## Transcription elongation factor A1 (TCEA1), Sus scrofa

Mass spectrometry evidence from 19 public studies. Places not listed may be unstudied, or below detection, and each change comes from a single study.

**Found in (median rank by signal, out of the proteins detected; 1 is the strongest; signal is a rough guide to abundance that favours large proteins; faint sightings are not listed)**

peripheral blood mononuclear cells  no. 600 of 2800 (1 study)
granulosa cells  no. 810 of 4300 (1 study)
endometrium  no. 990 of 5100 (1 study)
pancreas  no. 1100 of 6500 (2 studies, 1000 to 1300)
pancreatic ductal organoids  no. 1500 of 8300 (1 study)
airway leukocytes  no. 820 of 2400 (1 study)
lung  no. 1100 of 4200 (2 studies, 740 to 1400)
lung  no. 1200 of 4600 (1 study)
distal colon  no. 1100 of 3200 (1 study)
IPEC-J2 cells (Sus scrofa with Salmonella enterica)  no. 880 of 2100 (1 study)
lung lower lobe  no. 1100 of 3200 (1 study)
IPEC-J2 cells  no. 940 of 2000 (1 study)
lung upper lobe  no. 1200 of 2900 (1 study)
stomach fundus  no. 1100 of 2400 (1 study)
ileum  no. 1300 of 3300 (1 study)
right atrium  no. 1700 of 5200 (1 study)
stomach pylorus  no. 1300 of 3000 (1 study)
duodenum  no. 1500 of 3500 (1 study)
left atrium  no. 1900 of 5200 (1 study)
proximal colon  no. 1500 of 3500 (1 study)
liver  no. 1900 of 5600 (1 study)
left ventricle  no. 2000 of 5000 (1 study)
anterior pituitary cells  no. 2300 of 6400 (1 study)
jejunum  no. 1700 of 3500 (1 study)
longissimus dorsi muscle  no. 2100 of 5100 (1 study)
right ventricle  no. 2200 of 5000 (1 study)
cecum  no. 1900 of 3500 (1 study)
pituitary gland  no. 2700 of 6400 (1 study)
caudate nucleus  no. 2400 of 5100 (1 study)
kidney  no. 2100 of 3300 (1 study)
cerebral cortex  no. 2900 of 4600 (1 study)

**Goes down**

6 months vs 0 months old, large-body Lijiang pigs [longissimus dorsi muscle of large-body Lijiang pigs]: 1.6-fold (n=3)